## small monomeric GTPase (Rap1b) in Cricetulus griseus

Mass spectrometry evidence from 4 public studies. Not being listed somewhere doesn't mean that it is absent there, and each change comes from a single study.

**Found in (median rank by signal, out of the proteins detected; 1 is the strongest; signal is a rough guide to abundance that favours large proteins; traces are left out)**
- CHO-K1 cells — rank 680 of 3700 (4 studies, 420 to 1800)
- CHO-K1GS cells — rank 2000 of 4700 (1 study)

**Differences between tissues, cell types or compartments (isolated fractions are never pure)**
- Cricetulus griseus CHO-K1 cells; small extracellular vesicles vs microvesicles, late death phase: 10× lower (n=2)